Chaetomium thermophilum CTHT_0025800 – poly(A)-specific ribonuclease [G0S680]

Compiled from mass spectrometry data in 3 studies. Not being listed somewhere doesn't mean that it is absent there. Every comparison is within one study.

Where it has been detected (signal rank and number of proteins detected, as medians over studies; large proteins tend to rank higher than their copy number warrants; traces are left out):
  cultured cells; rank 2300 of 5000 (1 study)
  mycelium; rank 2300 of 3700 (1 study)

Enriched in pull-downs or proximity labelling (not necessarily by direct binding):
  SND3-TwinStrep/CCDC47-FLAG pull-down vs wild-type control pull-down, both in the ribosome-pellet fraction [ribosome-pellet fraction of anti-FLAG pull-downs from Chaetomium thermophilum membranes]: 3.3× (n=4)